# PRXL2A Peroxiredoxin-like 2A in Gallus gallus [Q5ZI34]

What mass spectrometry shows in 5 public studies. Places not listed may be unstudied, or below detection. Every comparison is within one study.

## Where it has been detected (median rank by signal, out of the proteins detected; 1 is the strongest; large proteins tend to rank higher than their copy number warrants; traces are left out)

• liver — rank 600 of 5300 (1 study)
• brain — rank 1400 of 6300 (1 study)
• midbrain — rank 1900 of 5800 (1 study)
• bursa of Fabricius (Gallus gallus with Reticuloendotheliosis virus) — rank 2700 of 5600 (1 study)
• DT40 cells — rank 3800 of 6100 (1 study)